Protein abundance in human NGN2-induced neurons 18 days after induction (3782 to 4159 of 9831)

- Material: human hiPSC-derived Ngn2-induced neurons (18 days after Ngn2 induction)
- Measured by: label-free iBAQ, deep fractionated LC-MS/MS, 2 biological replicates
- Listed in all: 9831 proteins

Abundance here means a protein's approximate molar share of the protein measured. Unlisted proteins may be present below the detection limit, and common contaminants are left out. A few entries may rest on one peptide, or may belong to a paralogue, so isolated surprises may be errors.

- S1 RNA-binding domain-containing protein 1 (SRBD1)  15 ppm
- Centrosomal protein of 97 kDa (CEP97)  15 ppm
- Merlin (NF2)  15 ppm
- Protein LSM12 (LSM12)  15 ppm
- Cleavage and polyadenylation specificity factor subunit 4 (CPSF4)  15 ppm
- Melanoma inhibitory activity protein 2 (MIA2)  15 ppm
- Rho guanine nucleotide exchange factor 17 (ARHGEF17)  15 ppm
- CD99 antigen-like protein 2 (CD99L2)  15 ppm
- BAG family molecular chaperone regulator 5 (BAG5)  15 ppm
- Epididymis-specific alpha-mannosidase (MAN2B2)  15 ppm
- Regulator of G-protein signaling 12 (RGS12)  15 ppm
- Dehydrogenase/reductase SDR family member 7B (DHRS7B)  15 ppm
- Ribosome biogenesis protein BMS1 homolog (BMS1)  15 ppm
- Protein kish-A (TMEM167A)  15 ppm
- Vitamin K epoxide reductase complex subunit 1-like protein 1 (VKORC1L1)  15 ppm
- ATP-dependent RNA helicase DDX54 (DDX54)  15 ppm
- Misshapen-like kinase 1 (MINK1)  15 ppm
- ER membrane protein complex subunit 5 (MMGT1)  15 ppm
- E3 ubiquitin-protein ligase Itchy homolog (ITCH)  15 ppm
- Small ribosomal subunit protein mS25 (MRPS25)  15 ppm
- Elongator complex protein 3 (ELP3)  15 ppm
- Rab-like protein 2A (RABL2A)  15 ppm
- Angio-associated migratory cell protein (AAMP)  15 ppm
- Membrane-associated guanylate kinase, WW and PDZ domain-containing protein 2 (MAGI2)  15 ppm
- Gamma-aminobutyric acid type B receptor subunit 1 (GABBR1)  15 ppm
- Ubiquitin-conjugating enzyme E2 R2 (UBE2R2)  15 ppm
- Nuclear valosin-containing protein-like (NVL)  15 ppm
- Multivesicular body subunit 12B (MVB12B)  15 ppm
- Neuroligin-2 (NLGN2)  15 ppm
- Serine/threonine-protein phosphatase 4 catalytic subunit (PPP4C)  15 ppm
- DNA (cytosine-5)-methyltransferase 3B (DNMT3B)  15 ppm
- Copper chaperone for superoxide dismutase (CCS)  14 ppm
- SH3 and PX domain-containing protein 2A (SH3PXD2A)  14 ppm
- Inactive phospholipase C-like protein 2 (PLCL2)  14 ppm
- Protein phosphatase Slingshot homolog 2 (SSH2)  14 ppm
- NmrA-like family domain-containing protein 1 (NMRAL1)  14 ppm
- BAG family molecular chaperone regulator 4 (BAG4)  14 ppm
- Bromodomain-containing protein 1 (BRD1)  14 ppm
- Lipid droplet-associated hydrolase (LDAH)  14 ppm
- Bromodomain adjacent to zinc finger domain protein 2B (BAZ2B)  14 ppm
- Ras-related protein Rab-31 (RAB31)  14 ppm
- Homeobox protein Meis1 (MEIS1)  14 ppm
- Protein THEM6 (THEM6)  14 ppm
- Small nuclear ribonucleoprotein E (SNRPE)  14 ppm
- Tectonin beta-propeller repeat-containing protein 1 (TECPR1)  14 ppm
- Large ribosomal subunit protein mL40 (MRPL40)  14 ppm
- Integrator complex subunit 7 (INTS7)  14 ppm
- Splicing factor, arginine/serine-rich 19 (SCAF1)  14 ppm
- Mitotic spindle assembly checkpoint protein MAD2B (MAD2L2)  14 ppm
- Multiple inositol polyphosphate phosphatase 1 (MINPP1)  14 ppm
- Podocalyxin-like protein 2 (PODXL2)  14 ppm
- CWF19-like protein 1 (CWF19L1)  14 ppm
- Small ribosomal subunit protein mS40 (MRPS18B)  14 ppm
- Protein DOP1B (DOP1B)  14 ppm
- Myocardin-related transcription factor A (MRTFA)  14 ppm
- Disco-interacting protein 2 homolog A (DIP2A)  14 ppm
- MICOS complex subunit MIC13 (MICOS13)  14 ppm
- Phospholipid phosphatase-related protein type 4 (PLPPR4)  14 ppm
- Peroxisomal acyl-coenzyme A oxidase 3 (ACOX3)  14 ppm
- DnaJ homolog subfamily B member 6 (DNAJB6)  14 ppm
- Seipin (BSCL2)  14 ppm
- Partitioning defective 3 homolog (PARD3)  14 ppm
- Zinc finger FYVE domain-containing protein 16 (ZFYVE16)  14 ppm
- CBP80/20-dependent translation initiation factor (CTIF)  14 ppm
- Golgi reassembly-stacking protein 2 (GORASP2)  14 ppm
- Collagen alpha-2(IV) chain (COL4A2)  14 ppm
- E3 ubiquitin-protein ligase UBR3 (UBR3)  14 ppm
- Protein MTSS 2 (MTSS2)  14 ppm
- Coiled-coil domain-containing protein 92 (CCDC92)  14 ppm
- Ataxin-3 (ATXN3)  14 ppm
- ADP-ribosylation factor-like protein 1 (ARL1)  14 ppm
- Telomeric repeat-binding factor 2 (TERF2)  14 ppm
- Dual specificity protein phosphatase 23 (DUSP23)  14 ppm
- Calsyntenin-1 (CLSTN1)  14 ppm
- Zinc finger protein ubi-d4 (DPF2)  14 ppm
- Chromobox protein homolog 8 (CBX8)  14 ppm
- Leucine zipper putative tumor suppressor 1 (LZTS1)  14 ppm
- Ethanolamine kinase 1 (ETNK1)  14 ppm
- Stathmin-4 (STMN4)  14 ppm
- SLC35A4 upstream open reading frame protein (SLC35A4)  14 ppm
- Phospholipid transfer protein C2CD2L (C2CD2L)  14 ppm
- Proteasome assembly chaperone 2 (PSMG2)  14 ppm
- Transmembrane protein 41B (TMEM41B)  14 ppm
- Activating signal cointegrator 1 complex subunit 1 (ASCC1)  14 ppm
- Nucleoporin Nup43 (NUP43)  14 ppm
- Choline-phosphate cytidylyltransferase A (PCYT1A)  14 ppm
- WD repeat-containing protein 11 (WDR11)  14 ppm
- Thioredoxin reductase-like selenoprotein T (SELENOT)  14 ppm
- Formin-binding protein 1 (FNBP1)  14 ppm
- Phosphoprotein associated with glycosphingolipid-enriched microdomains 1 (PAG1)  14 ppm
- Deubiquitinase OTUD6B (OTUD6B)  14 ppm
- Ephrin type-B receptor 3 (EPHB3)  14 ppm
- Obscurin-like protein 1 (OBSL1)  14 ppm
- Semaphorin-7A (SEMA7A)  14 ppm
- Bridge-like lipid transfer protein family member 1 (BLTP1)  14 ppm
- Histone deacetylase complex subunit SAP130 (SAP130)  14 ppm
- Tectonin beta-propeller repeat-containing protein 2 (TECPR2)  14 ppm
- High mobility group protein 20A (HMG20A)  14 ppm
- Glycylpeptide N-tetradecanoyltransferase 2 (NMT2)  14 ppm
- Probable U3 small nucleolar RNA-associated protein 11 (UTP11)  14 ppm
- Voltage-dependent N-type calcium channel subunit alpha-1B (CACNA1B)  14 ppm
- ADP-dependent glucokinase (ADPGK)  14 ppm
- DNA-3-methyladenine glycosylase (MPG)  14 ppm
- Sodium channel protein type 3 subunit alpha (SCN3A)  14 ppm
- E3 ubiquitin-protein ligase RNF25 (RNF25)  14 ppm
- Peptidyl-glycine alpha-amidating monooxygenase (PAM)  14 ppm
- Regulator of nonsense transcripts 2 (UPF2)  14 ppm
- CCR4-NOT transcription complex subunit 4 (CNOT4)  14 ppm
- Peroxisomal targeting signal 1 receptor (PEX5)  14 ppm
- Pre-mRNA cleavage complex 2 protein Pcf11 (PCF11)  14 ppm
- Deoxyribonuclease TATDN1 (TATDN1)  14 ppm
- Protein FAM168A (FAM168A)  14 ppm
- EH domain-containing protein 4 (EHD4)  14 ppm
- EKC/KEOPS complex subunit TP53RK (TP53RK)  14 ppm
- Cytosolic Fe-S cluster assembly factor NUBP1 (NUBP1)  14 ppm
- SH2/SH3 adapter protein NCK1 (NCK1)  14 ppm
- Syntaxin-binding protein 3 (STXBP3)  14 ppm
- HEAT repeat-containing protein 3 (HEATR3)  14 ppm
- Deoxyguanosine kinase, mitochondrial (DGUOK)  14 ppm
- Tissue alpha-L-fucosidase (FUCA1)  14 ppm
- Mitogen-activated protein kinase kinase kinase 3 (MAP3K3)  14 ppm
- Mesoderm-specific transcript homolog protein (MEST)  14 ppm
- Annexin A3 (ANXA3)  14 ppm
- Ubiquitin-conjugating enzyme E2 H (UBE2H)  14 ppm
- Spermatogenesis-associated protein 2-like protein (SPATA2L)  14 ppm
- Ribosome-releasing factor 2, mitochondrial (GFM2)  14 ppm
- Heme-binding protein 1 (HEBP1)  14 ppm
- E3 ubiquitin/ISG15 ligase TRIM25 (TRIM25)  14 ppm
- Bromodomain adjacent to zinc finger domain protein 2A (BAZ2A)  14 ppm
- Folliculin (FLCN)  14 ppm
- Lysine-rich nucleolar protein 1 (KNOP1)  14 ppm
- Histone acetyltransferase KAT7 (KAT7)  14 ppm
- Paraneoplastic antigen Ma1 (PNMA1)  14 ppm
- Cytoplasmic protein NCK2 (NCK2)  14 ppm
- Afamin (AFM)  13 ppm
- Protein FAM107B (FAM107B)  13 ppm
- Cdc42 effector protein 4 (CDC42EP4)  13 ppm
- Rho GTPase-activating protein 39 (ARHGAP39)  13 ppm
- Ribonuclease P protein subunit p30 (RPP30)  13 ppm
- Proton-coupled zinc antiporter SLC30A1 (SLC30A1)  13 ppm
- 7SK snRNA methylphosphate capping enzyme (MEPCE)  13 ppm
- 3-hydroxy-3-methylglutaryl-coenzyme A reductase (HMGCR)  13 ppm
- Tetratricopeptide repeat protein 21B (TTC21B)  13 ppm
- Ras-related protein Rab-13 (RAB13)  13 ppm
- WD repeat-containing protein 36 (WDR36)  13 ppm
- Delta(14)-sterol reductase TM7SF2 (TM7SF2)  13 ppm
- Neurabin-1 (PPP1R9A)  13 ppm
- DNA-directed RNA polymerase II subunit RPB3 (POLR2C)  13 ppm
- BAG family molecular chaperone regulator 2 (BAG2)  13 ppm
- Pre-mRNA-splicing factor ATP-dependent RNA helicase PRP16 (DHX38)  13 ppm
- tRNA (guanine-N(7)-)-methyltransferase (METTL1)  13 ppm
- Membrane-associated guanylate kinase, WW and PDZ domain-containing protein 3 (MAGI3)  13 ppm
- Potassium/sodium hyperpolarization-activated cyclic nucleotide-gated channel 4 (HCN4)  13 ppm
- Bridge-like lipid transfer protein family member 3B (BLTP3B)  13 ppm
- A-kinase anchor protein 13 (AKAP13)  13 ppm
- Mitochondrial intermediate peptidase (MIPEP)  13 ppm
- Receptor-type tyrosine-protein phosphatase eta (PTPRJ)  13 ppm
- F-box/WD repeat-containing protein 11 (FBXW11)  13 ppm
- Probable rRNA-processing protein EBP2 (EBNA1BP2)  13 ppm
- Ras-related protein Rab-22A (RAB22A)  13 ppm
- Acidic fibroblast growth factor intracellular-binding protein (FIBP)  13 ppm
- Trafficking protein particle complex subunit 12 (TRAPPC12)  13 ppm
- Grancalcin (GCA)  13 ppm
- Neuron navigator 2 (NAV2)  13 ppm
- Cell adhesion molecule 2 (CADM2)  13 ppm
- Activating transcription factor 7-interacting protein 1 (ATF7IP)  13 ppm
- Ribonucleases P/MRP protein subunit POP1 (POP1)  13 ppm
- Stromal cell-derived factor 2 (SDF2)  13 ppm
- Bis(monoacylglycero)phosphate synthase CLN5 (CLN5)  13 ppm
- Cyclic AMP-responsive element-binding protein 1 (CREB1)  13 ppm
- Multiple epidermal growth factor-like domains protein 8 (MEGF8)  13 ppm
- Programmed cell death protein 4 (PDCD4)  13 ppm
- RING-box protein 2 (RNF7)  13 ppm
- Haloacid dehalogenase-like hydrolase domain-containing protein 3 (HDHD3)  13 ppm
- Nucleolar GTP-binding protein 2 (GNL2)  13 ppm
- Nuclear envelope pore membrane protein POM 121 (POM121)  13 ppm
- Ubiquitin carboxyl-terminal hydrolase 8 (USP8)  13 ppm
- Small ubiquitin-related modifier 2 (SUMO2)  13 ppm
- Rho GTPase-activating protein 33 (ARHGAP33)  13 ppm
- Mitochondrial ribosome-associated GTPase 1 (MTG1)  13 ppm
- Ribosome production factor 2 homolog (RPF2)  13 ppm
- Plasma membrane calcium-transporting ATPase 3 (ATP2B3)  13 ppm
- Rab9 effector protein with kelch motifs (RABEPK)  13 ppm
- Diacylglycerol kinase iota (DGKI)  13 ppm
- Tyrosine-protein kinase ABL1 (ABL1)  13 ppm
- Dynein light chain Tctex-type 3 (DYNLT3)  13 ppm
- Zinc transporter ZIP10 (SLC39A10)  13 ppm
- Nuclear receptor subfamily 2 group F member 6 (NR2F6)  13 ppm
- Kelch-like protein 42 (KLHL42)  13 ppm
- Serum amyloid P-component (APCS)  13 ppm
- Neutral amino acid transporter B(0) (SLC1A5)  13 ppm
- G-protein coupled receptor family C group 5 member B (GPRC5B)  13 ppm
- Sec1 family domain-containing protein 2 (SCFD2)  13 ppm
- Coiled-coil domain-containing protein 43 (CCDC43)  13 ppm
- ADP-ribose glycohydrolase MACROD1 (MACROD1)  13 ppm
- WD repeat-containing protein 46 (WDR46)  13 ppm
- Nuclear pore glycoprotein p62 (NUP62)  13 ppm
- Zinc finger protein 618 (ZNF618)  13 ppm
- Mitogen-activated protein kinase kinase kinase kinase 3 (MAP4K3)  13 ppm
- U3 small nucleolar RNA-associated protein 6 homolog (UTP6)  13 ppm
- Queuine tRNA-ribosyltransferase accessory subunit 2 (QTRT2)  13 ppm
- Membrane-associated phosphatidylinositol transfer protein 2 (PITPNM2)  13 ppm
- RNA polymerase II subunit A C-terminal domain phosphatase (CTDP1)  13 ppm
- Tyrosine-protein phosphatase non-receptor type 2 (PTPN2)  13 ppm
- Targeting protein for Xklp2 (TPX2)  13 ppm
- Nuclear transcription factor Y subunit gamma (NFYC)  13 ppm
- Nibrin (NBN)  13 ppm
- Maleylacetoacetate isomerase (GSTZ1)  13 ppm
- Tyrosine 3-monooxygenase (TH)  13 ppm
- Mediator of RNA polymerase II transcription subunit 20 (MED20)  13 ppm
- TBC1 domain family member 9 (TBC1D9)  13 ppm
- Inositol-tetrakisphosphate 1-kinase (ITPK1)  13 ppm
- Small ribosomal subunit protein uS3m (MRPS24)  13 ppm
- Importin-8 (IPO8)  13 ppm
- Lipid droplet-regulating VLDL assembly factor AUP1 (AUP1)  13 ppm
- TNF receptor-associated factor 2 (TRAF2)  13 ppm
- Mitochondrial fission regulator 1-like (MTFR1L)  13 ppm
- Integrin beta-5 (ITGB5)  13 ppm
- Holocytochrome c-type synthase (HCCS)  13 ppm
- Inverted formin-2 (INF2)  13 ppm
- Necdin (NDN)  13 ppm
- Vacuolar protein sorting-associated protein 26C (VPS26C)  13 ppm
- Conserved oligomeric Golgi complex subunit 1 (COG1)  13 ppm
- Inosine triphosphate pyrophosphatase (ITPA)  13 ppm
- Nucleolar complex protein 4 homolog (NOC4L)  13 ppm
- Mitochondrial import inner membrane translocase subunit Tim21 (TIMM21)  13 ppm
- V-type proton ATPase subunit G 1 (ATP6V1G1)  13 ppm
- Mitogen-activated protein kinase 7 (MAPK7)  13 ppm
- UV excision repair protein RAD23 homolog A (RAD23A)  13 ppm
- Receptor tyrosine-protein kinase erbB-2 (ERBB2)  13 ppm
- Kinesin-like protein KIF2C (KIF2C)  13 ppm
- Histone-lysine N-methyltransferase SETDB1 (SETDB1)  13 ppm
- Protocadherin Fat 1 (FAT1)  13 ppm
- ER membrane protein complex subunit 3 (EMC3)  13 ppm
- Pyrroline-5-carboxylate reductase 3 (PYCR3)  13 ppm
- Leucine-rich repeat neuronal protein 1 (LRRN1)  13 ppm
- SH2 domain-containing protein 3C (SH2D3C)  13 ppm
- HCLS1-binding protein 3 (HS1BP3)  13 ppm
- Electrogenic sodium bicarbonate cotransporter 1 (SLC4A4)  13 ppm
- Kinesin-associated protein 3 (KIFAP3)  13 ppm
- Surfeit locus protein 4 (SURF4)  13 ppm
- Mitochondrial basic amino acids transporter (SLC25A29)  13 ppm
- E3 ubiquitin-protein ligase HECW1 (HECW1)  13 ppm
- Retrotransposon Gag-like protein 8C (RTL8C)  13 ppm
- SNARE-associated protein Snapin (SNAPIN)  13 ppm
- Probable ATP-dependent RNA helicase DDX56 (DDX56)  13 ppm
- Phosphatase and actin regulator 1 (PHACTR1)  13 ppm
- Gamma-aminobutyric acid receptor-associated protein (GABARAP)  13 ppm
- Cip1-interacting zinc finger protein (CIZ1)  13 ppm
- Complexin-1 (CPLX1)  12 ppm
- Protein SCO2 homolog, mitochondrial (SCO2)  12 ppm
- Phospholipase DDHD1 (DDHD1)  12 ppm
- Regulator of G-protein signaling 7 (RGS7)  12 ppm
- Phosphoribosyltransferase domain-containing protein 1 (PRTFDC1)  12 ppm
- Hsp90 co-chaperone Cdc37-like 1 (CDC37L1)  12 ppm
- Phosphorylase b kinase regulatory subunit beta (PHKB)  12 ppm
- TELO2-interacting protein 1 homolog (TTI1)  12 ppm
- Transcription factor Gibbin (AHDC1)  12 ppm
- N-acetylgalactosaminyltransferase 7 (GALNT7)  12 ppm
- Phosphatidylinositol-3,5-bisphosphate 3-phosphatase MTMR3 (MTMR3)  12 ppm
- Retinal dehydrogenase 2 (ALDH1A2)  12 ppm
- Chromodomain-helicase-DNA-binding protein 1 (CHD1)  12 ppm
- Store-operated calcium entry-associated regulatory factor (SARAF)  12 ppm
- Mitochondrial calcium uniporter regulator 1 (MCUR1)  12 ppm
- Phosphatidylinositol-3,5-bisphosphate 3-phosphatase MTMR6 (MTMR6)  12 ppm
- Enolase-phosphatase E1 (ENOPH1)  12 ppm
- SR-related and CTD-associated factor 4 (SCAF4)  12 ppm
- Solute carrier family 25 member 33 (SLC25A33)  12 ppm
- tRNA (guanine(6)-N(2))-methyltransferase THUMP3 (THUMPD3)  12 ppm
- Capping protein, Arp2/3 and myosin-I linker protein 2 (CARMIL2)  12 ppm
- Integrator complex subunit 10 (INTS10)  12 ppm
- NEDD4-binding protein 1 (N4BP1)  12 ppm
- Integrin alpha-2 (ITGA2)  12 ppm
- Anaphase-promoting complex subunit 2 (ANAPC2)  12 ppm
- Ubiquitin-associated protein 2 (UBAP2)  12 ppm
- Dynactin subunit 6 (DCTN6)  12 ppm
- Segment polarity protein dishevelled homolog DVL-3 (DVL3)  12 ppm
- Protein phosphatase 1 regulatory subunit 12C (PPP1R12C)  12 ppm
- Beta-1,4-glucuronyltransferase 1 (B4GAT1)  12 ppm
- Patatin-like phospholipase domain-containing protein 6 (PNPLA6)  12 ppm
- Bystin (BYSL)  12 ppm
- Glycerol-3-phosphate phosphatase (PGP)  12 ppm
- Negative elongation factor C/D (NELFCD)  12 ppm
- 2-methoxy-6-polyprenyl-1,4-benzoquinol methylase, mitochondrial (COQ5)  12 ppm
- Polyphosphoinositide phosphatase (FIG4)  12 ppm
- Etoposide-induced protein 2.4 homolog (EI24)  12 ppm
- Gap junction alpha-1 protein (GJA1)  12 ppm
- G-protein coupled receptor-associated protein LMBRD2 (LMBRD2)  12 ppm
- Lambda-crystallin homolog (CRYL1)  12 ppm
- Protein MAK16 homolog (MAK16)  12 ppm
- Protein O-mannosyl-transferase TMTC3 (TMTC3)  12 ppm
- Sulfite oxidase, mitochondrial (SUOX)  12 ppm
- Large ribosomal subunit protein eL39 (RPL39)  12 ppm
- U3 small nucleolar RNA-associated protein 14 homolog A (UTP14A)  12 ppm
- Signal peptide, CUB and EGF-like domain-containing protein 1 (SCUBE1)  12 ppm
- Choline kinase alpha (CHKA)  12 ppm
- Sushi repeat-containing protein SRPX (SRPX)  12 ppm
- Histone chaperone ASF1A (ASF1A)  12 ppm
- Fanconi anemia group D2 protein (FANCD2)  12 ppm
- Ephrin-B2 (EFNB2)  12 ppm
- Pre-B-cell leukemia transcription factor 1 (PBX1)  12 ppm
- Activin receptor type-2A (ACVR2A)  12 ppm
- E3 ubiquitin-protein ligase Midline-1 (MID1)  12 ppm
- Calmegin (CLGN)  12 ppm
- 1-acyl-sn-glycerol-3-phosphate acyltransferase delta (AGPAT4)  12 ppm
- Transcription termination factor 4, mitochondrial (MTERF4)  12 ppm
- Nonsense-mediated mRNA decay factor SMG9 (SMG9)  12 ppm
- Craniofacial development protein 1 (CFDP1)  12 ppm
- NADH-ubiquinone oxidoreductase chain 4 (MT-ND4)  12 ppm
- RNA-binding protein NOB1 (NOB1)  12 ppm
- Cell division cycle protein 27 homolog (CDC27)  12 ppm
- Protein cornichon homolog 4 (CNIH4)  12 ppm
- Kanadaptin (SLC4A1AP)  12 ppm
- Heme A synthase COX15 (COX15)  12 ppm
- Phosducin-like protein 3 (PDCL3)  12 ppm
- Ankyrin repeat domain-containing protein 30A (ANKRD30A)  12 ppm
- Rho GTPase-activating protein 32 (ARHGAP32)  12 ppm
- [Pyruvate dehydrogenase (acetyl-transferring)] kinase isozyme 1, mitochondrial (PDK1)  12 ppm
- Seizure 6-like protein (SEZ6L)  12 ppm
- Rhophilin-2 (RHPN2)  12 ppm
- Matrix metalloproteinase-15 (MMP15)  12 ppm
- Dolichyl pyrophosphate Glc1Man9GlcNAc2 alpha-1,3-glucosyltransferase (ALG8)  12 ppm
- Echinoderm microtubule-associated protein-like 2 (EML2)  12 ppm
- Methylmalonic aciduria type A protein, mitochondrial (MMAA)  12 ppm
- Lysine-specific demethylase 9 (RSBN1)  12 ppm
- DnaJ homolog subfamily C member 16 (DNAJC16)  12 ppm
- Myc-associated zinc finger protein (MAZ)  12 ppm
- Leucine-rich repeat-containing protein 49 (LRRC49)  12 ppm
- E3 ubiquitin-protein ligase ZNF598 (ZNF598)  12 ppm
- Calretinin (CALB2)  12 ppm
- Mitochondrial import receptor subunit TOM34 (TOMM34)  12 ppm
- Oxysterol-binding protein-related protein 5 (OSBPL5)  12 ppm
- Ribonucleoside-diphosphate reductase subunit M2 (RRM2)  12 ppm
- Cytohesin-1 (CYTH1)  12 ppm
- Vasorin (VASN)  12 ppm
- CDP-diacylglycerol--glycerol-3-phosphate 3-phosphatidyltransferase, mitochondrial (PGS1)  12 ppm
- SH3 domain-containing kinase-binding protein 1 (SH3KBP1)  12 ppm
- Glutathione S-transferase Mu 1 (GSTM1)  12 ppm
- TBC1 domain family member 4 (TBC1D4)  12 ppm
- BLOC-1-related complex subunit 5 (BORCS5)  12 ppm
- Nuclear receptor corepressor 1 (NCOR1)  12 ppm
- Cytosolic iron-sulfur assembly component 2B (CIAO2B)  12 ppm
- Transportin-2 (TNPO2)  12 ppm
- WD repeat-containing protein 3 (WDR3)  12 ppm
- Splicing factor 3B subunit 5 (SF3B5)  12 ppm
- Selenocysteine lyase (SCLY)  12 ppm
- Golgi to ER traffic protein 4 homolog (GET4)  12 ppm
- Small ribosomal subunit protein uS14m (MRPS14)  12 ppm
- Non-lysosomal glucosylceramidase (GBA2)  12 ppm
- Large ribosomal subunit protein uL16m (MRPL16)  12 ppm
- Zinc finger protein 787 (ZNF787)  12 ppm
- ATP synthase F(0) complex subunit j, mitochondrial (ATP5MJ)  12 ppm
- Iron-sulfur cluster assembly 1 homolog, mitochondrial (ISCA1)  12 ppm
- Complex I intermediate-associated protein 30, mitochondrial (NDUFAF1)  12 ppm
- Uridine-cytidine kinase-like 1 (UCKL1)  12 ppm
- Leucine-rich glioma-inactivated protein 1 (LGI1)  12 ppm
- Astrotactin-1 (ASTN1)  12 ppm
- L-2-hydroxyglutarate dehydrogenase, mitochondrial (L2HGDH)  12 ppm
- Inactive ADP-ribosyltransferase ARH2 (ADPRHL1)  12 ppm
- SH3 domain-binding protein 5-like (SH3BP5L)  12 ppm
- U3 small nucleolar RNA-associated protein 15 homolog (UTP15)  12 ppm
- DNA repair protein XRCC4 (XRCC4)  12 ppm
- Ras-related protein Rab-24 (RAB24)  12 ppm
- Adenosine 3'-phospho 5'-phosphosulfate transporter 1 (SLC35B2)  12 ppm
- Cytosolic iron-sulfur assembly component 3 (CIAO3)  12 ppm
- DDRGK domain-containing protein 1 (DDRGK1)  12 ppm
- Small ribosomal subunit protein mS33 (MRPS33)  12 ppm
- F-box only protein 22 (FBXO22)  12 ppm
- Kelch-like protein 9 (KLHL9)  12 ppm
- Amyloid-beta A4 precursor protein-binding family A member 2 (APBA2)  12 ppm
- Kelch domain-containing protein 4 (KLHDC4)  12 ppm
- Armadillo repeat-containing protein 10 (ARMC10)  12 ppm
- Oxysterol-binding protein-related protein 1 (OSBPL1A)  12 ppm
- E3 ubiquitin-protein ligase RBBP6 (RBBP6)  12 ppm
- Dehydrogenase/reductase SDR family member 13 (DHRS13)  12 ppm
- Myeloid differentiation primary response protein MyD88 (MYD88)  12 ppm
- LIM and cysteine-rich domains protein 1 (LMCD1)  12 ppm
- Heat shock 70 kDa protein 14 (HSPA14)  12 ppm